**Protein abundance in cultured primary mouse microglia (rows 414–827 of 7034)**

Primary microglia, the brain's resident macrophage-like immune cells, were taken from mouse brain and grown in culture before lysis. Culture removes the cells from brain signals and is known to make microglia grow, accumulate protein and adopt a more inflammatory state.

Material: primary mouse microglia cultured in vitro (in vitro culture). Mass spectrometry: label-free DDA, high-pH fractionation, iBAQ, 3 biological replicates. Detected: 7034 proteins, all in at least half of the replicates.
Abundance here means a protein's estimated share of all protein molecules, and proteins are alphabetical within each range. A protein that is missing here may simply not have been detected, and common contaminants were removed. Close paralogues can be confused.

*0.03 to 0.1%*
Anxa11 – Annexin A11
Arl6ip5 – PRA1 family protein 3
Bin2 – Bridging integrator 2
Cct4 – T-complex protein 1 subunit delta
Ctsl – Procathepsin L
Ddx5 – Probable ATP-dependent RNA helicase DDX5
Gnb2 – Guanine nucleotide-binding protein G(I)/G(S)/G(T) subunit beta-2
Gpnmb – Transmembrane glycoprotein NMB
Mapre1 – Microtubule-associated protein RP/EB family member 1
Ptgr3 – Prostaglandin reductase-3
Ptgs1 – Prostaglandin G/H synthase 1
Rab32 – Ras-related protein Rab-32
Snx2 – Sorting nexin-2
Snx5 – Sorting nexin-5
Srsf1 – Serine/arginine-rich splicing factor 1
Tardbp – TAR DNA-binding protein 43
Tnfaip8l2 – Tumor necrosis factor alpha-induced protein 8-like protein 2
Ube2d2 – Ubiquitin-conjugating enzyme E2 D2

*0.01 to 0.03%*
Acaa1a/Acaa1b – 3-ketoacyl-CoA thiolase A, peroxisomal
Acaa2 – 3-ketoacyl-CoA thiolase, mitochondrial
Acadm – Medium-chain specific acyl-CoA dehydrogenase, mitochondrial
Acads – Short-chain specific acyl-CoA dehydrogenase, mitochondrial
Acadvl – Very long-chain specific acyl-CoA dehydrogenase, mitochondrial
Actbl2 – Beta-actin-like protein 2
Actr1a – Alpha-centractin
Adh5 – Alcohol dehydrogenase class-3
Adss1 – Adenylosuccinate synthetase isozyme 1
Ahcy – Adenosylhomocysteinase
Ahcyl1 – S-adenosylhomocysteine hydrolase-like protein 1
Ak1 – Adenylate kinase isoenzyme 1
Akr1b10 – aldose reductase
Aldh9a1 – 4-trimethylaminobutyraldehyde dehydrogenase
Alyref – THO complex subunit 4
Anp32b – Acidic leucine-rich nuclear phosphoprotein 32 family member B
Anxa1 – Annexin A1
Anxa7 – Annexin A7
Ap2b1 – AP-2 complex subunit beta
Ap2m1 – AP-2 complex subunit mu
Ap2s1 – AP-2 complex subunit sigma
Apex1 – DNA repair nuclease/redox regulator APEX1
Aprt – Adenine phosphoribosyltransferase
Arcn1 – Coatomer subunit delta
Arf4 – ADP-ribosylation factor 4
Arf6 – ADP-ribosylation factor 6
Arl8b – ADP-ribosylation factor-like protein 8B
Arsb – Arylsulfatase B
Asl – Argininosuccinate lyase
Atic – Bifunctional purine biosynthesis protein ATIC
Atox1 – Copper transport protein ATOX1
Atp1a1 – Sodium/potassium-transporting ATPase subunit alpha-1
Atp1a2 – Sodium/potassium-transporting ATPase subunit alpha-2
Atp1b3 – Sodium/potassium-transporting ATPase subunit beta-3
Atp2a2 – Sarcoplasmic/endoplasmic reticulum calcium ATPase 2
Atp5f1e – ATP synthase F(1) complex subunit epsilon, mitochondrial
Atp5if1 – ATPase inhibitor, mitochondrial
Atp5me – ATP synthase F(0) complex subunit e, mitochondrial
Atp5mk – ATP synthase F(0) complex subunit k, mitochondrial
Atp5pb – ATP synthase peripheral stalk subunit b, mitochondrial
Atp6v1c1 – V-type proton ATPase subunit C 1
Atp6v1d – V-type proton ATPase subunit D
Atp6v1h – V-type proton ATPase subunit H
Bax – Apoptosis regulator BAX
Bcap31 – B-cell receptor-associated protein 31
Blvra – Biliverdin reductase A
Bsg – Basigin
Btf3 – Transcription factor BTF3
C1qa – Complement C1q subcomponent subunit A
C2cd2l – Phospholipid transfer protein C2CD2L
Ca2 – Carbonic anhydrase 2
Cacybp – Calcyclin-binding protein
Camk1 – Calcium/calmodulin-dependent protein kinase type 1
Cbln1 – Cerebellin-1
Cbr1 – Carbonyl reductase [NADPH] 1
Cbr2 – Carbonyl reductase [NADPH] 2
Cbx1 – Chromobox protein homolog 1
Cbx3 – Chromobox protein homolog 3
Cct5 – T-complex protein 1 subunit epsilon
Cct6a – T-complex protein 1 subunit zeta
Cct7 – T-complex protein 1 subunit eta
Cd36 – Platelet glycoprotein 4
Cd44 – CD44 antigen
Cd84 – SLAM family member 5
Cdc37 – Hsp90 co-chaperone Cdc37
Chd2 – Chromodomain-helicase-DNA-binding protein 2
Chmp4b – Charged multivesicular body protein 4b
Chmp5 – Charged multivesicular body protein 5
Ckap4 – Cytoskeleton-associated protein 4
Clasrp – CLK4-associating serine/arginine rich protein
Clic4 – Chloride intracellular channel protein 4
Clint1 – Clathrin interactor 1
Cltb – Clathrin light chain B
Cmas – N-acylneuraminate cytidylyltransferase
Copa – Coatomer subunit alpha
Copb1 – Coatomer subunit beta
Copb2 – Coatomer subunit beta'
Cox6b1 – Cytochrome c oxidase subunit 6B1
Cpne3 – Copine-3
Cryl1 – Lambda-crystallin homolog
Csrp1 – Cysteine and glycine-rich protein 1
Cyba – Cytochrome b-245 light chain
Cybc1 – Cytochrome b-245 chaperone 1
Cyc1 – Cytochrome c1, heme protein, mitochondrial
Cyfip1 – Cytoplasmic FMR1-interacting protein 1
Dab2 – Disabled homolog 2
Dars1 – Aspartate--tRNA ligase, cytoplasmic
Dbi – Acyl-CoA-binding protein
Dbnl – Drebrin-like protein
Dctn2 – Dynactin subunit 2
Ddx3x/D1Pas1 – ATP-dependent RNA helicase DDX3X
Dhx9 – ATP-dependent RNA helicase A
Dld – Dihydrolipoyl dehydrogenase, mitochondrial
Dlst – Dihydrolipoyllysine-residue succinyltransferase component of 2-oxoglutarate dehydrogenase complex, mitochondrial
Dnajb11 – DnaJ homolog subfamily B member 11
Dnajc5 – DnaJ homolog subfamily C member 5
Dnm2 – Dynamin-2
Dock2 – Dedicator of cytokinesis protein 2
Dpp7 – Dipeptidyl peptidase 2
Dusp3 – Dual specificity protein phosphatase 3
Dync1h1 – Cytoplasmic dynein 1 heavy chain 1
Ebp – 3-beta-hydroxysteroid-Delta(8),Delta(7)-isomerase
Echs1 – Enoyl-CoA hydratase, mitochondrial
Ehd1 – EH domain-containing protein 1
Eif1a – Eukaryotic translation initiation factor 1A
Eif2s1 – Eukaryotic translation initiation factor 2 subunit 1
Eif2s2 – Eukaryotic translation initiation factor 2 subunit 2
Eif2s3x – Eukaryotic translation initiation factor 2 subunit 3, X-linked
Eif3a – Eukaryotic translation initiation factor 3 subunit A
Eif3b – Eukaryotic translation initiation factor 3 subunit B
Eif3e – Eukaryotic translation initiation factor 3 subunit E
Eif3i – Eukaryotic translation initiation factor 3 subunit I
Eif3l – Eukaryotic translation initiation factor 3 subunit L
Eif4e – Eukaryotic translation initiation factor 4E
Eif4h – Eukaryotic translation initiation factor 4H
Elavl1 – ELAV-like protein 1
Elmo1 – Engulfment and cell motility protein 1
Erlin2 – Erlin-2
Erp44 – Endoplasmic reticulum resident protein 44
Esyt1 – Extended synaptotagmin-1
Etfa – Electron transfer flavoprotein subunit alpha, mitochondrial
Evl – Ena/VASP-like protein
Ezr – Ezrin
F13a1 – Coagulation factor XIII A chain
Fbl – rRNA 2'-O-methyltransferase fibrillarin
Fcgr1 – High affinity immunoglobulin gamma Fc receptor I
Fcgr2 – Low affinity immunoglobulin gamma Fc region receptor II
Fis1 – Mitochondrial fission 1 protein
Flnb – Filamin-B
Fyb1 – FYN-binding protein 1
Ganab – Neutral alpha-glucosidase AB
Get3 – ATPase GET3
Gja1 – Gap junction alpha-1 protein
Glb1 – Beta-galactosidase
Glod4 – Glyoxalase domain-containing protein 4
Gltp – Glycolipid transfer protein
Glul – Glutamine synthetase
Gm2a – Ganglioside GM2 activator
Gmppb – Mannose-1-phosphate guanylyltransferase catalytic subunit beta
Gnpda1 – Glucosamine-6-phosphate deaminase 1
Gns – N-acetylglucosamine-6-sulfatase
Gpr84 – G-protein coupled receptor 84
Grb2 – Growth factor receptor-bound protein 2
Gsr – Glutathione reductase, mitochondrial
Gstm1 – Glutathione S-transferase Mu 1
Gstp1/Gstp2 – Glutathione S-transferase P 1
H2-K1 – H-2 class I histocompatibility antigen, K-B alpha chain
H2bc26 – Histone H2B type 3-B
Hadha – Trifunctional enzyme subunit alpha, mitochondrial
Hadhb – Trifunctional enzyme subunit beta, mitochondrial
Hdgf – Hepatoma-derived growth factor
Hdlbp – Vigilin
Hint1 – Adenosine 5'-monophosphoramidase HINT1
Hk2 – Hexokinase-2
Hmgb2 – High mobility group protein B2
Hmgn1 – Non-histone chromosomal protein HMG-14
Hmox2 – Heme oxygenase 2
Hnrnpa0 – Heterogeneous nuclear ribonucleoprotein A0
Hnrnpab – Heterogeneous nuclear ribonucleoprotein A/B
Hnrnpf – Heterogeneous nuclear ribonucleoprotein F
Hnrnpm – Heterogeneous nuclear ribonucleoprotein M
Hnrnpul2 – Heterogeneous nuclear ribonucleoprotein U-like protein 2
Hp1bp3 – Heterochromatin protein 1-binding protein 3
Hsd17b11 – Estradiol 17-beta-dehydrogenase 11
Hsd17b4 – Peroxisomal multifunctional enzyme type 2
Hspa4 – Heat shock 70 kDa protein 4
Hyou1 – Hypoxia up-regulated protein 1
Ifi204 – Interferon-activable protein 204
Ifitm3 – Interferon-induced transmembrane protein 3
Impa1 – Inositol monophosphatase 1
Inpp5d – Phosphatidylinositol 3,4,5-trisphosphate 5-phosphatase 1
Isg15 – Ubiquitin-like protein ISG15
Itgb1 – Integrin beta-1
Itgb5 – Integrin beta-5
Kgd4 – Alpha-ketoglutarate dehydrogenase component 4
Khdrbs1 – KH domain-containing, RNA-binding, signal transduction-associated protein 1
Khsrp – Far upstream element-binding protein 2
Kpnb1 – Importin subunit beta-1
Lap3 – Cytosol aminopeptidase
Lgals3bp – Galectin-3-binding protein
Lgals9 – Galectin-9
Lipa – Lysosomal acid lipase/cholesteryl ester hydrolase
Litaf – Lipopolysaccharide-induced tumor necrosis factor-alpha factor homolog
Lman1 – Protein ERGIC-53
Lman2 – Vesicular integral-membrane protein VIP36
Lpcat2 – Lysophosphatidylcholine acyltransferase 2
Lta4h – Leukotriene A-4 hydrolase
Lyn – Tyrosine-protein kinase Lyn
M6pr – Cation-dependent mannose-6-phosphate receptor
Manf – Mesencephalic astrocyte-derived neurotrophic factor
Map2k1 – Dual specificity mitogen-activated protein kinase kinase 1
Map2k2 – Dual specificity mitogen-activated protein kinase kinase 2
Map4 – Microtubule-associated protein 4
Mif – Macrophage migration inhibitory factor
Mlec – Malectin
Mpeg1 – Macrophage-expressed gene 1 protein
Mtdh – Protein LYRIC
Mvp – Major vault protein
Mydgf – Myeloid-derived growth factor
Myl6 – Myosin light polypeptide 6
Naga – Alpha-N-acetylgalactosaminidase
Naglu – Alpha-N-acetylglucosaminidase
Nans – N-acetylneuraminate-9-phosphate synthase
Nap1l1 – Nucleosome assembly protein 1-like 1
Nap1l4 – Nucleosome assembly protein 1-like 4
Napa – Alpha-soluble NSF attachment protein
Nars1 – Asparagine--tRNA ligase, cytoplasmic
Nceh1 – Neutral cholesterol ester hydrolase 1
Ncf1 – Neutrophil cytosol factor 1
Ncf2 – Neutrophil cytosol factor 2
Ncf4 – Neutrophil cytosol factor 4
Nckap1l – Nck-associated protein 1-like
Ndufa8 – NADH dehydrogenase [ubiquinone] 1 alpha subcomplex subunit 8
Ndufb4 – NADH dehydrogenase [ubiquinone] 1 beta subcomplex subunit 4
Nherf1 – Na(+)/H(+) exchange regulatory cofactor NHE-RF1
Niban2 – Protein Niban 2
Nmt1 – Glycylpeptide N-tetradecanoyltransferase 1
Nono – Non-POU domain-containing octamer-binding protein
Nsfl1c – NSFL1 cofactor p47
Nucb1 – Nucleobindin-1
Nudc – Nuclear migration protein nudC
Nup85 – Nuclear pore complex protein Nup85
Ostc – Oligosaccharyltransferase complex subunit OSTC
Oxct1 – Succinyl-CoA:3-ketoacid coenzyme A transferase 1, mitochondrial
P3h2 – Prolyl 3-hydroxylase 2
P4ha1 – Prolyl 4-hydroxylase subunit alpha-1
Pa2g4 – Proliferation-associated protein 2G4
Pacsin2 – Protein kinase C and casein kinase substrate in neurons protein 2
Pafah1b1 – Platelet-activating factor acetylhydrolase IB subunit beta
Pak2 – Serine/threonine-protein kinase PAK 2
Pcbp2 – Poly(rC)-binding protein 2
Pdap1 – 28 kDa heat- and acid-stable phosphoprotein
Pdcd6ip – Programmed cell death 6-interacting protein
Pdlim5 – PDZ and LIM domain protein 5
Pepd – Xaa-Pro dipeptidase
Pgm1 – Phosphoglucomutase-1
Phb1 – Prohibitin 1
Phgdh – D-3-phosphoglycerate dehydrogenase
Picalm – Phosphatidylinositol-binding clathrin assembly protein
Pla2g15 – Lysosomal phospholipase A and acyltransferase
Pld3 – 5'-3' exonuclease PLD3
Plgrkt – Plasminogen receptor (KT)
Pon2 – Serum paraoxonase/arylesterase 2
Por – NADPH--cytochrome P450 reductase
Ppp1ca – Serine/threonine-protein phosphatase PP1-alpha catalytic subunit
Ppp2r1a – Serine/threonine-protein phosphatase 2A 65 kDa regulatory subunit A alpha isoform
Prkar1a – cAMP-dependent protein kinase type I-alpha regulatory subunit
Prkcsh – Glucosidase 2 subunit beta
Prmt1 – Protein arginine N-methyltransferase 1
Prpf19 – Pre-mRNA-processing factor 19
Prps2 – Ribose-phosphate pyrophosphokinase 2
Psap – Prosaposin
Psma5 – Proteasome subunit alpha type-5
Psmb10 – Proteasome subunit beta type-10
Psmb2 – Proteasome subunit beta type-2
Psmb6 – Proteasome subunit beta type-6
Psmb7 – Proteasome subunit beta type-7
Psmb8 – Proteasome subunit beta type-8
Psmc1 – 26S proteasome regulatory subunit 4
Psmc2 – 26S proteasome regulatory subunit 7
Psmc3 – 26S proteasome regulatory subunit 6A
Psmc4 – 26S proteasome regulatory subunit 6B
Psmc5 – 26S proteasome regulatory subunit 8
Psmc6 – 26S proteasome regulatory subunit 10B
Psmd11 – 26S proteasome non-ATPase regulatory subunit 11
Psmd12 – 26S proteasome non-ATPase regulatory subunit 12
Psmd13 – 26S proteasome non-ATPase regulatory subunit 13
Psmd2 – 26S proteasome non-ATPase regulatory subunit 2
Psmd3 – 26S proteasome non-ATPase regulatory subunit 3
Psmd4 – 26S proteasome non-ATPase regulatory subunit 4
Psmd6 – 26S proteasome non-ATPase regulatory subunit 6
Psmd7 – 26S proteasome non-ATPase regulatory subunit 7
Ptbp1 – Polypyrimidine tract-binding protein 1
Ptbp3 – Polypyrimidine tract-binding protein 3
Ptges3 – Prostaglandin E synthase 3
Ptpn1 – Tyrosine-protein phosphatase non-receptor type 1
Pura – Transcriptional activator protein Pur-alpha
Pycard – Apoptosis-associated speck-like protein containing a CARD
Qdpr – Dihydropteridine reductase
Qki – KH domain-containing RNA-binding protein QKI
Rab10 – Ras-related protein Rab-10
Rab18 – Ras-related protein Rab-18
Rab1b – Ras-related protein Rab-1B
Rab8a – Ras-related protein Rab-8A
Rac2 – Ras-related C3 botulinum toxin substrate 2
Ralb – Ras-related protein Ral-B
Raly – RNA-binding protein Raly
Rap1gds1 – Rap1 GTPase-GDP dissociation stimulator 1
Rap2c – Ras-related protein Rap-2c
Rbm3 – RNA-binding protein 3
Rbmxl1 – RNA binding motif protein, X-linked-like-1
Reep5 – Receptor expression-enhancing protein 5
Renbp – N-acylglucosamine 2-epimerase
Rer1 – Protein RER1
Rnh1 – Ribonuclease inhibitor
Rnpep – Aminopeptidase B
Rps27l – Small ribosomal subunit protein eS27-like
Rragc – Ras-related GTP-binding protein C
Rrbp1 – Ribosome-binding protein 1
Rsu1 – Ras suppressor protein 1
Rtcb – RNA-splicing ligase RtcB homolog
Rtn4 – Reticulon-4
Samhd1 – Deoxynucleoside triphosphate triphosphohydrolase SAMHD1
Sar1b – Small COPII coat GTPase SAR1B
Sarnp – SAP domain-containing ribonucleoprotein
Sars1 – Serine--tRNA ligase, cytoplasmic
Scamp2 – Secretory carrier-associated membrane protein 2
Scarb2 – Lysosome membrane protein 2
Sdcbp – Syntenin-1
Sdf2l1 – Stromal cell-derived factor 2-like protein 1
Sdha – Succinate dehydrogenase [ubiquinone] flavoprotein subunit, mitochondrial
Sdhb – Succinate dehydrogenase [ubiquinone] iron-sulfur subunit, mitochondrial
Sec11a – Signal peptidase complex catalytic subunit SEC11A
Sec22b – Vesicle-trafficking protein SEC22b
Sec61a1 – Protein transport protein Sec61 subunit alpha isoform 1
Sec61b – Protein transport protein Sec61 subunit beta
Sec61g – Protein transport protein Sec61 subunit gamma
Septin2 – Septin-2
Septin7 – Septin-7
Serbp1 – SERPINE1 mRNA-binding protein 1
Serpinb6 – Serpin B6
Serpinh1 – Serpin H1
Sfxn3 – Sideroflexin-3
Sh3glb1 – Endophilin-B1
Siglec1 – Sialoadhesin
Sirpa – Tyrosine-protein phosphatase non-receptor type substrate 1
Skap2 – Src kinase-associated phosphoprotein 2
Slc25a11 – Mitochondrial 2-oxoglutarate/malate carrier protein
Slc25a4 – ADP/ATP translocase 1
Slc31a1 – High affinity copper uptake protein 1
Slc7a8 – Large neutral amino acids transporter small subunit 2
Smap2 – Stromal membrane-associated protein 2
Snd1 – Staphylococcal nuclease domain-containing protein 1
Snrpa – U1 small nuclear ribonucleoprotein A
Snrpb/Snrpn – Small nuclear ribonucleoprotein-associated protein B
Snrpg – Small nuclear ribonucleoprotein G
Snx1 – Sorting nexin-1
Snx12 – Sorting nexin-12
Spcs2 – Signal peptidase complex subunit 2
Spcs3 – Signal peptidase complex subunit 3
Sqor – Sulfide:quinone oxidoreductase, mitochondrial
Sri – Sorcin
Srsf7 – Serine/arginine-rich splicing factor 7
Ssb – Lupus La protein homolog
Ssr1 – Translocon-associated protein subunit alpha
Stam2 – Signal transducing adapter molecule 2
Stat1 – Signal transducer and activator of transcription 1
Stip1 – Stress-induced-phosphoprotein 1
Stx7 – Syntaxin-7
Surf4 – Surfeit locus protein 4
Syncrip – Heterogeneous nuclear ribonucleoprotein Q
Syngr1 – Synaptogyrin-1
Syngr2 – Synaptogyrin-2
Tapbp – Tapasin
Tbca – Tubulin-specific chaperone A
Tbxas1 – Thromboxane-A synthase
Tcirg1 – V-type proton ATPase subunit a
Tcp1 – T-complex protein 1 subunit alpha
Tecr – Very-long-chain enoyl-CoA reductase
Tgm2 – Protein-glutamine gamma-glutamyltransferase 2
Tm9sf3 – Transmembrane 9 superfamily member 3
Tma7 – Translation machinery-associated protein 7
Tmed2 – Transmembrane emp24 domain-containing protein 2
Tmed7 – Transmembrane emp24 domain-containing protein 7
Tmed9 – Transmembrane emp24 domain-containing protein 9
Tmem14c – Transmembrane protein 14C
Tmem33 – Transmembrane protein 33
Tpd52l2 – Tumor protein D54
Tram1 – Translocating chain-associated membrane protein 1
Trim28 – Transcription intermediary factor 1-beta
Tsn – Translin
Tspo – Translocator protein
Tubb2b – Tubulin beta-2B chain
Tufm – Elongation factor Tu, mitochondrial
Twf1 – Twinfilin-1
Twf2 – Twinfilin-2
Txnl1 – Thioredoxin-like protein 1
Txnrd1 – Thioredoxin reductase 1, cytoplasmic
Uap1l1 – UDP-N-acetylhexosamine pyrophosphorylase-like protein 1
Ube2i – SUMO-conjugating enzyme UBC9
Ube2n – Ubiquitin-conjugating enzyme E2 N
Ufm1 – Ubiquitin-fold modifier 1
Ugp2 – UTP--glucose-1-phosphate uridylyltransferase
Uqcrb – Cytochrome b-c1 complex subunit 7
Uqcrc1 – Cytochrome b-c1 complex subunit 1, mitochondrial
Uqcrq – Cytochrome b-c1 complex subunit 8
Vamp8 – Vesicle-associated membrane protein 8
Vasp – Vasodilator-stimulated phosphoprotein
Vav1 – Proto-oncogene vav
Vps26a – Vacuolar protein sorting-associated protein 26A
Vps35 – Vacuolar protein sorting-associated protein 35
Vwa5a – von Willebrand factor A domain-containing protein 5A
Wasf2 – Actin-binding protein WASF2
Ybx1 – Y-box-binding protein 1
Ybx3 – Y-box-binding protein 3
Ykt6 – Synaptobrevin homolog YKT6